Title: Chlamydomonas reinhardtii Uncharacterized protein (CHLRE_12g510400v5)

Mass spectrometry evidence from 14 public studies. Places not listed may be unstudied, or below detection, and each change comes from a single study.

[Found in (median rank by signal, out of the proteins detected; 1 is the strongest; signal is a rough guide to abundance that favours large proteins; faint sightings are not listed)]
  cultured cells	rank 680 of 2600 (12 studies, middle half 410 to 1100)

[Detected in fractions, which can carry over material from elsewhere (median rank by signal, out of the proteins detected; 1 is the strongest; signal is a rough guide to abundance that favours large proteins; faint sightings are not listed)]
  thylakoids, BN-PAGE gel region	rank 89 of 820 (1 study)
  cultured cells, thylakoids	rank 600 of 2200 (1 study)